# PF3D7_1444600, Uncharacterized protein in Plasmodium falciparum

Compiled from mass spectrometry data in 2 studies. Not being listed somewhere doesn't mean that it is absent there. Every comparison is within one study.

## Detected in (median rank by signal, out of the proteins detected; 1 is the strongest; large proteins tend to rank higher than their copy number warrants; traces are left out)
* stage V gametocytes [#830 of 2300 (1 study)]

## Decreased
* DPL deletion vs wild type, day 9 — Plasmodium falciparum IGP2 gametocytes in cultured human red blood cells — 4.1× (n=4)
* DPL deletion vs wild type, day 12 — Plasmodium falciparum IGP2 gametocytes in cultured human red blood cells — 6.6× (n=4)